XP_013854647.1 polyadenylate-binding protein 4 isoform X11, Sus scrofa

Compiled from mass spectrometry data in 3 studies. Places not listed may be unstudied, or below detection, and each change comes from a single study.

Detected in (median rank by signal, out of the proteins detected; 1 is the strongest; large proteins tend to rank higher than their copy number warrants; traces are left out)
heart [#590 of 1700 (1 study)]
muscle satellite cells [#890 of 2700 (1 study)]
skeletal muscle [#720 of 1800 (2 studies, 600 to 850)]
skeletal muscle (thigh) [#790 of 1700 (1 study)]
skeletal muscle (upper arm) [#770 of 1600 (1 study)]

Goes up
skeletal muscle of domestic pigs; DMD exon 52 deletion vs wild type, 4 months old: 1.6× (n=4)